Triticum aestivum 2-isopropylmalate synthase (LOC123120301) [A0A3B6MP06]

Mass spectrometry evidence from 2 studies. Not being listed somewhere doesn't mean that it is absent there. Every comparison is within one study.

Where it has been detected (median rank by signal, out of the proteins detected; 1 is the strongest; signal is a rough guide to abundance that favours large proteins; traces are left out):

• leaf: rank 140 of 4100 (1 study)
• root: rank 2600 of 6100 (1 study)

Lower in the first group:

• leaves of hydroponically grown wheat seedlings (cultivar Leningradskaya 6) | drought (20% PEG-6000, 8 days) vs control | 1.3x (n=3)